== grx5 (Monothiol glutaredoxin-5, mitochondrial) in Schizosaccharomyces pombe ==

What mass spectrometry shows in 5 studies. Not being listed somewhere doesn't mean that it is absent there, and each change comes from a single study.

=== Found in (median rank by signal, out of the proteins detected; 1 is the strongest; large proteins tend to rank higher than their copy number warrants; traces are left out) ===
- cultured cells: no. 830 of 2400 (4 studies, 590 to 1500)

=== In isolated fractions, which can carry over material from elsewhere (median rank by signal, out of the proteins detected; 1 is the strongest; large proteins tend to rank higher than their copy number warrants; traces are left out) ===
- cultured cells, culture medium: no. 250 of 2800 (1 study)

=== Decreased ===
- thiamine (6 h, slp1 repression) vs 0 h — fission yeast p41-nmt1:slp1 cells grown in EMM — 1.8-fold (n=4)